SUB1 (Activated RNA polymerase II transcriptional coactivator p15) in Equus caballus

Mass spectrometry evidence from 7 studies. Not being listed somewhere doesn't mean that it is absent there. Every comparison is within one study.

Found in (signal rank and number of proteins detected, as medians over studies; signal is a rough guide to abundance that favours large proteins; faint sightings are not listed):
* endometrium: no. 210 of 2000 (1 study)
* articular cartilage: no. 430 of 3000 (1 study)
* superficial digital flexor tendon: no. 550 of 4600 (1 study)
* deep digital flexor tendon: no. 520 of 3900 (1 study)
* common digital extensor tendon: no. 610 of 3800 (1 study)
* dental pulp: no. 370 of 880 (1 study)
* myofibroblasts: no. 740 of 3200 (1 study)
* yolk sac fluid: no. 370 of 660 (1 study)
* right atrium: no. 1900 of 4800 (1 study)
* right ventricle: no. 1900 of 4600 (1 study)
* left atrium: no. 2000 of 4500 (1 study)
* left ventricle: no. 2100 of 4500 (1 study)